## Polar metabolites in the mouse cerebral cortex at 16 versus 3 weeks of age

The comparison spans a period of ongoing myelination and metabolic maturation.

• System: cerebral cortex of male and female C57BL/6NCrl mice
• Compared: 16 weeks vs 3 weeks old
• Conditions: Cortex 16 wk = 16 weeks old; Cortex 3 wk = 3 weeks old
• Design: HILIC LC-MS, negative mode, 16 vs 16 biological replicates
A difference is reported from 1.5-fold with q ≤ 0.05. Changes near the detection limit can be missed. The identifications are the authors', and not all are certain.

Of 186 compounds tested, 10 were higher and 12 lower in “Cortex 16 wk” than in “Cortex 3 wk”.

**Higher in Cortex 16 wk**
ADP-ribose: 6-fold; Pro-Ser: 2.8-fold; Fucose 1-phosphate: 2.1-fold; Hexose phosphate: 2-fold; Adenine: 1.9-fold; NAD+: 1.9-fold; Vanillylmandelic acid: 1.7-fold; 2-Hydroxyisobutyric acid: 1.6-fold; 3'-AMP: 1.5-fold; Indolelactic acid: 1.5-fold.

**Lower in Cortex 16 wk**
Hypotaurine: 4-fold; Hypoxanthine: 2.1-fold; Guanosine: 1.9-fold; Cystathionine: 1.9-fold; Allantoin: 1.7-fold; Saccharopine: 1.7-fold; N-Acetylglutamic acid: 1.6-fold; Thr-Ala: 1.6-fold; Cytidine: 1.6-fold; N-Acetylhistidine: 1.5-fold; Inosine: 1.5-fold; Tetradecanedioic acid: 1.5-fold.

Hypotaurine falls sharply, and purine breakdown products such as hypoxanthine, inosine and guanosine are also lower in adult cortex. NAD+ and ADP-ribose rise.